**Oryza sativa Os01g0585300 (Os01g0585300 protein) [Q0JLN9]**

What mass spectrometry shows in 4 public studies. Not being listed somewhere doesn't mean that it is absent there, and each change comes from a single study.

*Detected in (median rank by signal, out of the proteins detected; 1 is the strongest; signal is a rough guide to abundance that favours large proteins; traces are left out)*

  seedling [rank 1900 of 4200 (1 study)]
  shoot [rank 2400 of 4300 (1 study)]
  shoot (Oryza sativa with Rhizoctonia solani) [rank 2500 of 4300 (1 study)]
  leaf [rank 4700 of 8200 (2 studies, 3600 to 5800)]